**LOC100279567 (NAD(P)H dehydrogenase (quinone)) in Zea mays [B6T4R2]**

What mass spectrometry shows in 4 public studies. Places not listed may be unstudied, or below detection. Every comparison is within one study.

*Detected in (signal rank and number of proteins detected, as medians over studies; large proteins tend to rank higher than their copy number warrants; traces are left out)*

root (Zea mays with Herbaspirillum seropedicae): no. 730 of 1000 (1 study)
root: no. 1500 of 2200 (3 studies, 200 to 1800)

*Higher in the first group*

roots of greenhouse-grown maize plants inoculated with Andropogon virginicus soil rhizobiota | live vs autoclaved Andropogon inoculum, both under drought | 1.9x (n=3)
roots of greenhouse-grown maize plants inoculated with Andropogon virginicus soil rhizobiota | live vs autoclaved Andropogon inoculum, both under ambient moisture | 3x (n=3)

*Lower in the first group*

roots of popcorn maize seedlings of the osmotic-sensitive inbred line 1877-3 | PEG osmotic stress vs control in sensitive line | 12x (n=3)